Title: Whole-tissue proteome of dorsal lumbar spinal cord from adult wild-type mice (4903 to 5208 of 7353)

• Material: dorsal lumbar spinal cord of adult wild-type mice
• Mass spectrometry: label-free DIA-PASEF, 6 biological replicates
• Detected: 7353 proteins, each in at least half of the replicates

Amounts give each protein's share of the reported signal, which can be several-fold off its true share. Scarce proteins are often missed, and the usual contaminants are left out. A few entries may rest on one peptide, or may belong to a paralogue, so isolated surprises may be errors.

gene_name,protein_id,description,abundance (ppm)
P4htm,Q8BG58,Transmembrane prolyl 4-hydroxylase,15
Fmn2,Q9JL04,Formin-2,15
Snrk,Q8VDU5,SNF-related serine/threonine-protein kinase,15
Smarcc1/Smarcc2,P97496,SWI/SNF complex subunit SMARCC1,15
Tmcc2,Q80W04,Transmembrane and coiled-coil domains protein 2,15
Iap,Iap,,15
Tpk1,Q9R0M5,Thiamine pyrophosphokinase 1,15
Stx17,Q9D0I4,Syntaxin-17,15
Prrc2c,Q3TLH4,Protein PRRC2C,15
Lemd3,Q9WU40,Inner nuclear membrane protein Man1,15
Chga,P26339,Chromogranin-A,15
Nudt19,P11930,Acyl-coenzyme A diphosphatase NUDT19,15
Mrpl17,Q9D8P4,Large ribosomal subunit protein bL17m,15
Gla,P51569,Alpha-galactosidase A,15
Fbxl2/Fbxl20,Q8BH16,F-box/LRR-repeat protein 2,15
Dtnb,O70585,Dystrobrevin beta,15
Ajap1,A2ALI5,Adherens junction-associated protein 1,15
Gprasp1,Q5U4C1,G-protein coupled receptor-associated sorting protein 1,15
Nufip2,Q5F2E7,FMR1-interacting protein NUFIP2,15
Gabra5,Q8BHJ7,Gamma-aminobutyric acid receptor subunit alpha-5,15
Wdfy2,Q8BUB4,WD repeat and FYVE domain-containing protein 2,15
Sec63,Q8VHE0,Translocation protein SEC63 homolog,15
Rspry1,Q8BVR6,RING finger and SPRY domain-containing protein 1,15
Slc30a7,Q9JKN1,Zinc transporter 7,15
Srxn1,Q9D975,Sulfiredoxin-1,15
Smarcb1,Q9Z0H3,SWI/SNF-related matrix-associated actin-dependent regulator of chromatin subfamily B member 1,15
Adap2,Q8R2V5,Arf-GAP with dual PH domain-containing protein 2,15
Ebf3,O08791,Transcription factor COE3,15
Ttpal,Q9D3D0,Alpha-tocopherol transfer protein-like,15
Stx5,Q8K1E0,Syntaxin-5,15
Guf1,Q8C3X4,"Translation factor Guf1, mitochondrial",15
Kcna3,P16390,Potassium voltage-gated channel subfamily A member 3,15
Robo2,Q7TPD3,Roundabout homolog 2,15
Zdhhc9,P59268,Palmitoyltransferase ZDHHC9,15
Exoc6,Q8R313,Exocyst complex component 6,15
Pus1,Q9WU56,Pseudouridylate synthase 1 homolog,15
Thg1l,Q9CY52,Probable tRNA(His) guanylyltransferase,15
Pikfyve,Q9Z1T6,1-phosphatidylinositol 3-phosphate 5-kinase,15
Abhd17b,Q7M759,Alpha/beta hydrolase domain-containing protein 17B,15
Lpin1,Q91ZP3,Phosphatidate phosphatase LPIN1,15
Fbxo42,Q6PDJ6,F-box only protein 42,15
Prelid3a,Q8VE85,PRELI domain containing protein 3A,15
Calcoco1,Q8CGU1,Calcium-binding and coiled-coil domain-containing protein 1,15
Nat14,Q8BVG8,Probable N-acetyltransferase 14,15
Etnk1,Q9D4V0,Ethanolamine kinase 1,15
Larp6,Q8BN59,La-related protein 6,15
Cradd,O88843,Death domain-containing protein CRADD,15
Clcc1,Q99LI2,Chloride channel CLIC-like protein 1,15
Usp54,Q8BL06,Ubiquitin carboxyl-terminal hydrolase 54,15
Snupn,Q80W37,Snurportin-1,15
Kit,P05532,Mast/stem cell growth factor receptor Kit,15
Pja2,Q80U04,E3 ubiquitin-protein ligase Praja-2,15
Trir,Q9D735,Telomerase RNA component interacting RNase,15
Ttc21b,Q0HA38,Tetratricopeptide repeat protein 21B,15
Srgap1,Q91Z69,SLIT-ROBO Rho GTPase-activating protein 1,15
Nudt7,Q99P30,Peroxisomal coenzyme A diphosphatase NUDT7,15
Cfap20,Q8BTU1,Cilia- and flagella-associated protein 20,15
Znrf2,Q71FD5,E3 ubiquitin-protein ligase ZNRF2,15
Pip4p2,Q9CZX7,"Type 2 phosphatidylinositol 4,5-bisphosphate 4-phosphatase",15
Ppef1,O35655,Serine/threonine-protein phosphatase with EF-hands 1,15
Grm4,Q68EF4,Metabotropic glutamate receptor 4,15
Cacna1b,O55017,Voltage-dependent N-type calcium channel subunit alpha-1B,15
Tmem258,P61166,Dolichyl-diphosphooligosaccharide--protein glycosyltransferase subunit TMEM258,15
Znfx1,Q8R151,NFX1-type zinc finger-containing protein 1,15
Sphkap,Q6NSW3,A-kinase anchor protein SPHKAP,15
Anxa1,P10107,Annexin A1,15
Ppl,Q9R269,Periplakin,15
Tmem68,Q9D850,DGAT1/2-independent enzyme synthesizing storage lipids,15
Aga,Q64191,N(4)-(beta-N-acetylglucosaminyl)-L-asparaginase,15
Cnot10,Q8BH15,CCR4-NOT transcription complex subunit 10,15
Scpep1,Q920A5,Retinoid-inducible serine carboxypeptidase,15
Ovca2,Q9D7E3,Esterase OVCA2,15
Map4k3,Q99JP0,Mitogen-activated protein kinase kinase kinase kinase 3,15
Smarcd1,Q61466,SWI/SNF-related matrix-associated actin-dependent regulator of chromatin subfamily D member 1,15
Ncbp3,Q8BZR9,Nuclear cap-binding protein subunit 3,15
Smg5,Q6ZPY2,Nonsense-mediated mRNA decay factor SMG5,15
Fgfr3,Q61851,Fibroblast growth factor receptor 3,15
Nemf,Q8CCP0,Ribosome quality control complex subunit NEMF,15
Cacng3,Q9JJV5,Voltage-dependent calcium channel gamma-3 subunit,15
Tmem87a,Q8BXN9,Transmembrane protein 87A,15
Grid1,Q61627,"Glutamate receptor ionotropic, delta-1",15
Camsap1,A2AHC3,Calmodulin-regulated spectrin-associated protein 1,15
Dcxr,Q91X52,L-xylulose reductase,15
Gdpd5,Q640M6,Glycerophosphodiester phosphodiesterase domain-containing protein 5,15
Mrpl14,Q9D1I6,Large ribosomal subunit protein uL14m,15
Cttnbp2nl,Q99LJ0,CTTNBP2 N-terminal-like protein,15
Gpam,Q61586,"Glycerol-3-phosphate acyltransferase 1, mitochondrial",15
Paqr8,Q80ZE5,Membrane progestin receptor beta,15
Galnt1,O08912,Polypeptide N-acetylgalactosaminyltransferase 1,15
Dnajc27,Q8CFP6,DnaJ homolog subfamily C member 27,15
Pcdhb14/Pcdhb6,Q6PB90,Protocadherin beta-14,15
Adnp,Q9Z103,Activity-dependent neuroprotector homeobox protein,15
Dysf,Q9ESD7,Dysferlin,15
Eif1ax,Q8BMJ3,"Eukaryotic translation initiation factor 1A, X-chromosomal",15
Atg101,Q9D8Z6,Autophagy-related protein 101,15
Pcna,P17918,Proliferating cell nuclear antigen,15
Prmt2,Q9R144,Protein arginine N-methyltransferase 2,15
Nudt16l1,Q8VHN8,Tudor-interacting repair regulator protein,15
Samd14,Q8K070,Sterile alpha motif domain-containing protein 14,15
Dcaf8,Q8N7N5,DDB1- and CUL4-associated factor 8,15
Pak5,Q8C015,Serine/threonine-protein kinase PAK 5,15
Arhgef17,Q80U35,Rho guanine nucleotide exchange factor 17,15
Map4k4,P97820,Mitogen-activated protein kinase kinase kinase kinase 4,15
Anapc4,Q91W96,Anaphase-promoting complex subunit 4,15
Unc80,Q8BLN6,Protein unc-80 homolog,15
Aaas,P58742,Aladin,15
Prkaa2,Q8BRK8,5'-AMP-activated protein kinase catalytic subunit alpha-2,15
Daglb,Q91WC9,Diacylglycerol lipase-beta,14
Ace,P09470,Angiotensin-converting enzyme,14
Mipep,A6H611,Mitochondrial intermediate peptidase,14
Ulk3,Q3U3Q1,Serine/threonine-protein kinase ULK3,14
Pla2g15,Q8VEB4,Lysosomal phospholipase A and acyltransferase,14
Adcy5,P84309,Adenylate cyclase type 5,14
Pank2,Q7M753,"Pantothenate kinase 2, mitochondrial",14
Cog1,Q9Z160,Conserved oligomeric Golgi complex subunit 1,14
Adra2a,Q01338,Alpha-2A adrenergic receptor,14
Myl6b,Q8CI43,Myosin light chain 6B,14
Nicn1,Q9CQM0,Nicolin-1,14
Rpl32-ps,P17932,Putative large ribosomal subunit protein eL32',14
Triobp,Q99KW3,TRIO and F-actin-binding protein,14
Rb1cc1,Q9ESK9,RB1-inducible coiled-coil protein 1,14
Dop1b,Q3UHQ6,Protein DOP1B,14
Chchd4,Q8VEA4,Mitochondrial intermembrane space import and assembly protein 40,14
Snx29,Q9D3S3,Sorting nexin-29,14
Chkb,O55229,Choline/ethanolamine kinase,14
Znf428,Q8C1M2,Zinc finger protein 428,14
Myo1b,P46735,Unconventional myosin-Ib,14
R3hdm2,Q80TM6,R3H domain-containing protein 2,14
Sbno1,Q689Z5,Protein strawberry notch homolog 1,14
Mix23,Q8R3Q6,Protein MIX23,14
Cpsf3,Q9QXK7,Cleavage and polyadenylation specificity factor subunit 3,14
Trip10,Q8CJ53,Cdc42-interacting protein 4,14
Kcnj3,P63250,G protein-activated inward rectifier potassium channel 1,14
Tmem120a,Q8C1E7,Transmembrane protein 120A,14
Mmaa,Q8C7H1,"Methylmalonic aciduria type A homolog, mitochondrial",14
Nfia,Q02780,Nuclear factor 1 A-type,14
Bbs1,Q3V3N7,BBSome complex member BBS1,14
Adgrb3,Q80ZF8,Adhesion G protein-coupled receptor B3,14
Dus3l,Q91XI1,tRNA-dihydrouridine(47) synthase [NAD(P)(+)]-like,14
Matn4,O89029,Matrilin-4,14
Atg4c,Q811C2,Cysteine protease ATG4C,14
Tdrd3,Q91W18,Tudor domain-containing protein 3,14
Gucy1a1,Q9ERL9,Guanylate cyclase soluble subunit alpha-1,14
Mia2,Q91ZV0,Melanoma inhibitory activity protein 2,14
B4gat1,Q8BWP8,"Beta-1,4-glucuronyltransferase 1",14
Ric3,Q8BPM6,Protein RIC-3,14
Ctif,Q6PEE2,CBP80/20-dependent translation initiation factor,14
Chst12,Q99LL3,Carbohydrate sulfotransferase 12,14
Klhl11,Q8CE33,Kelch-like protein 11,14
F8a1,Q00558,40-kDa huntingtin-associated protein,14
Smarca4,Q3TKT4,SWI/SNF-related matrix-associated actin-dependent regulator of chromatin subfamily A member 4,14
Recql,Q9Z129,ATP-dependent DNA helicase Q1,14
Tom1l1,Q923U0,TOM1-like protein 1,14
Rnf40,Q3U319,E3 ubiquitin-protein ligase BRE1B,14
Asb7,Q91ZU0,Ankyrin repeat and SOCS box protein 7,14
Ppp1r1b,Q60829,Protein phosphatase 1 regulatory subunit 1B,14
Ifih1,Q8R5F7,Interferon-induced helicase C domain-containing protein 1,14
Ube2g1,P62254,Ubiquitin-conjugating enzyme E2 G1,14
Ift81,O35594,Intraflagellar transport protein 81 homolog,14
Ecel1,Q9JMI0,Endothelin-converting enzyme-like 1,14
Usp39,Q3TIX9,Ubiquitin carboxyl-terminal hydrolase 39,14
Porcn,Q9JJJ7,Protein-serine O-palmitoleoyltransferase porcupine,14
Elac1,Q8VEB6,Zinc phosphodiesterase ELAC protein 1,14
Lrrc49,Q91YK0,Leucine-rich repeat-containing protein 49,14
Brcc3,P46737,Lys-63-specific deubiquitinase BRCC36,14
Impdh1,P50096,Inosine-5'-monophosphate dehydrogenase 1,14
Dusp26,Q9D700,Dual specificity protein phosphatase 26,14
Trpv1,Q704Y3,Transient receptor potential cation channel subfamily V member 1,14
Lsm14b,Q8CGC4,Protein LSM14 homolog B,14
Fam171b,Q14CH0,Protein FAM171B,14
Cyp2d11/Cyp2d26,P24457,Cytochrome P450 2D11,14
Kcnip1/Kcnip4,Q9JJ57,A-type potassium channel modulatory protein KCNIP1,14
Tlcd4,Q8CGF5,TLC domain-containing protein 4,14
Dcaf11,Q91VU6,DDB1- and CUL4-associated factor 11,14
Slc1a6,O35544,Excitatory amino acid transporter 4,14
Pik3cb,Q8BTI9,"Phosphatidylinositol 4,5-bisphosphate 3-kinase catalytic subunit beta isoform",14
Lrrtm3,Q8BZ81,Leucine-rich repeat transmembrane neuronal protein 3,14
Cdh10,P70408,Cadherin-10,14
Pcm1,Q9R0L6,Pericentriolar material 1 protein,14
Tspan14,Q8QZY6,Tetraspanin-14,14
Oprm1,P42866,Mu-type opioid receptor,14
Arl10,Q9QXJ4,ADP-ribosylation factor-like protein 10,14
Plppr1,Q8BFZ2,Phospholipid phosphatase-related protein type 1,14
Fam3c,Q91VU0,Protein FAM3C,14
Dennd4b,Q3U1Y4,DENN domain-containing protein 4B,14
Ift122,Q6NWV3,Intraflagellar transport protein 122 homolog,14
Sbspon,Q3UPR9,Somatomedin-B and thrombospondin type-1 domain-containing protein,14
Clptm1l,Q8BXA5,Lipid scramblase CLPTM1L,14
Atp9b,P98195,Probable phospholipid-transporting ATPase IIB,14
Bud31,Q6PGH1,Protein BUD31 homolog,14
Mul1,Q8VCM5,Mitochondrial ubiquitin ligase activator of NFKB 1,14
Morf4l1,P60762,Mortality factor 4-like protein 1,14
Prmt8,Q6PAK3,Protein arginine N-methyltransferase 8,14
Exosc6,Q8BTW3,Exosome complex component MTR3,14
Fuca1,Q99LJ1,Tissue alpha-L-fucosidase,14
Hddc3,Q9D114,"Guanosine-3',5'-bis(diphosphate) 3'-pyrophosphohydrolase MESH1",14
Zfand2b,Q91X58,AN1-type zinc finger protein 2B,14
Wls,Q6DID7,Protein wntless homolog,14
Usp13,Q5BKP2,Ubiquitin carboxyl-terminal hydrolase 13,14
Cpsf2,O35218,Cleavage and polyadenylation specificity factor subunit 2,14
Txndc15,Q6P6J9,Thioredoxin domain-containing protein 15,14
Fyco1,Q8VDC1,FYVE and coiled-coil domain-containing protein 1,14
Art3,Q8R2G4,Ecto-ADP-ribosyltransferase 3,14
Hrh1,P70174,Histamine H1 receptor,14
Ntpcr,Q9CQA9,Cancer-related nucleoside-triphosphatase homolog,14
Exosc5,Q9CRA8,Exosome complex component RRP46,14
Derl1,Q99J56,Derlin-1,14
Top3b,Q9Z321,DNA topoisomerase 3-beta-1,14
Nmt2,O70311,Glycylpeptide N-tetradecanoyltransferase 2,14
Ggact,Q923B0,Gamma-glutamylaminecyclotransferase,14
Nop10,Q9CQS2,H/ACA ribonucleoprotein complex subunit 3,14
Bdh2,Q8JZV9,Dehydrogenase/reductase SDR family member 6,14
Ergic2,Q9CR89,Endoplasmic reticulum-Golgi intermediate compartment protein 2,14
Serpinc1,P32261,Antithrombin-III,14
Tmem63c,Q8CBX0,Osmosensitive cation channel TMEM63C,14
Cpne9,Q1RLL3,Copine-9,14
Adcy2,Q80TL1,Adenylate cyclase type 2,14
Smarcal1,Q8BJL0,SWI/SNF-related matrix-associated actin-dependent regulator of chromatin subfamily A-like protein 1,14
Bcl7b/Bcl7c,Q921K9,B-cell CLL/lymphoma 7 protein family member B,14
Plp2,Q9R1Q7,Proteolipid protein 2,14
Anapc5,Q8BTZ4,Anaphase-promoting complex subunit 5,14
Sgsm3,Q8VCZ6,Small G protein signaling modulator 3,14
Bola3,Q8CEI1,BolA-like protein 3,14
Cntnap5a,Q0V8T9,Contactin-associated protein like 5-1,14
Rnf25,Q9QZR0,E3 ubiquitin-protein ligase RNF25,14
Abl2,Q4JIM5,Tyrosine-protein kinase ABL2,14
B3galt5,Q9JI67,"Beta-1,3-galactosyltransferase 5",14
Anxa10,Q9QZ10,Annexin A10,14
Tsc22d1,P62500,TSC22 domain family protein 1,14
Rabl2,E9Q9D5,Rab-like protein 2A,14
Smyd3,Q9CWR2,Histone-lysine N-methyltransferase SMYD3,14
Usp30,Q3UN04,Ubiquitin carboxyl-terminal hydrolase 30,14
Dnttip2,Q8R2M2,Deoxynucleotidyltransferase terminal-interacting protein 2,14
Commd8,Q9CZG3,COMM domain-containing protein 8,14
Snx9,Q91VH2,Sorting nexin-9,14
Pfdn5,Q9WU28,Prefoldin subunit 5,14
Elp6,Q8BK75,Elongator complex protein 6,14
Ctr9,Q62018,RNA polymerase-associated protein CTR9 homolog,14
Lrba,Q9ESE1,Lipopolysaccharide-responsive and beige-like anchor protein,14
Naa20,P61600,N-alpha-acetyltransferase 20,14
Cpeb2,Q812E0,Cytoplasmic polyadenylation element-binding protein 2,14
Dennd11,Q3UHG7,DENN domain-containing protein 11,14
Smpd4,Q6ZPR5,Sphingomyelin phosphodiesterase 4,14
Alg9,Q8VDI9,"Alpha-1,2-mannosyltransferase ALG9",14
Nkain4,Q9JMG4,Sodium/potassium-transporting ATPase subunit beta-1-interacting protein 4,14
P4ha1,Q60715,Prolyl 4-hydroxylase subunit alpha-1,14
Gid8,Q9D7M1,Glucose-induced degradation protein 8 homolog,14
Plg,P20918,Plasminogen,14
Sumo2,P61957,Small ubiquitin-related modifier 2,14
Micall1,Q8BGT6,MICAL-like protein 1,14
Dpp4,P28843,Dipeptidyl peptidase 4,14
Gskip,Q8BGR8,GSK3B-interacting protein,14
Pisd,Q8BSF4,"Phosphatidylserine decarboxylase proenzyme, mitochondrial",14
Vkorc1l1,Q6TEK5,Vitamin K epoxide reductase complex subunit 1-like protein 1,14
Glra3,Q91XP5,Glycine receptor subunit alpha-3,14
Ube3b,Q9ES34,Ubiquitin-protein ligase E3B,14
Frmd4a,Q8BIE6,FERM domain-containing protein 4A,14
Tmsb4x,P20065,Thymosin beta-4,13
Kcnip4,Q6PHZ8,Kv channel-interacting protein 4,13
Tub,P50586,Tubby protein,13
Vhl,P40338,von Hippel-Lindau disease tumor suppressor,13
Ier3ip1,Q9CR20,Immediate early response 3-interacting protein 1,13
Alg11,Q3TZM9,"GDP-Man:Man(3)GlcNAc(2)-PP-Dol alpha-1,2-mannosyltransferase",13
Prorsd1,Q9D820,Prolyl-tRNA synthetase associated domain-containing protein 1,13
Ring1,O35730,E3 ubiquitin-protein ligase RING1,13
Prkab1,Q9R078,5'-AMP-activated protein kinase subunit beta-1,13
Adhfe1,Q8R0N6,"Hydroxyacid-oxoacid transhydrogenase, mitochondrial",13
Inpp5e,Q9JII1,Phosphatidylinositol polyphosphate 5-phosphatase type IV,13
Gtf2f2,Q8R0A0,General transcription factor IIF subunit 2,13
Parvb,Q9ES46,Beta-parvin,13
Cog3,Q8CI04,Conserved oligomeric Golgi complex subunit 3,13
Tor1a,Q9ER39,Torsin-1A,13
Als2,Q920R0,Alsin,13
Gramd1b,Q80TI0,Protein Aster-B,13
Rbbp5,Q8BX09,Retinoblastoma-binding protein 5,13
Arih2,Q9Z1K6,E3 ubiquitin-protein ligase ARIH2,13
Gatad2b,Q8VHR5,Transcriptional repressor p66-beta,13
Ddr1,Q03146,Epithelial discoidin domain-containing receptor 1,13
Card19,Q9D1I2,Caspase recruitment domain-containing protein 19,13
Mrpl55,Q9CZ83,Large ribosomal subunit protein mL55,13
Tex2,Q6ZPJ0,Testis-expressed protein 2,13
Itih2,Q61703,Inter-alpha-trypsin inhibitor heavy chain H2,13
Myl9,Q9CQ19,Myosin regulatory light polypeptide 9,13
Map3k6,Q9WTR2,Mitogen-activated protein kinase kinase kinase 6,13
Xpr1,Xpr1,,13
Mrpl33,Q9CQP0,Large ribosomal subunit protein bL33m,13
Mto1,Q923Z3,"5-taurinomethyluridine-[tRNA] synthase subunit MTO1, mitochondrial",13
Insc,Q3HNM7,Protein inscuteable homolog,13
Rad50,P70388,DNA repair protein RAD50,13
Psmg2,Q9EST4,Proteasome assembly chaperone 2,13
Max,P28574,Protein max,13
Serpinb8,O08800,Serpin B8,13
Golga2,Q921M4,Golgin subfamily A member 2,13
Jpt2,Q6PGH2,Jupiter microtubule associated homolog 2,13
Dennd5a,Q6PAL8,DENN domain-containing protein 5A,13
Mcf2l,Q64096,Guanine nucleotide exchange factor DBS,13
Snrnp27,Q8K194,U4/U6.U5 small nuclear ribonucleoprotein 27 kDa protein,13
Col14a1,Q80X19,Collagen alpha-1(XIV) chain,13
Mrps14,Q9CR88,Small ribosomal subunit protein uS14m,13
Serhl,Q9EPB5,Serine hydrolase-like protein,13
Qrich1,Q3UA37,Transcriptional regulator QRICH1,13
Ppp1r12b,Q8BG95,Protein phosphatase 1 regulatory subunit 12B,13
Gdpd2,Q9ESM6,Glycerophosphoinositol inositolphosphodiesterase GDPD2,13
Exosc8,Q9D753,Exosome complex component RRP43,13
Rabep2,Q91WG2,Rab GTPase-binding effector protein 2,13
Kctd4,Q9D7X1,BTB/POZ domain-containing protein KCTD4,13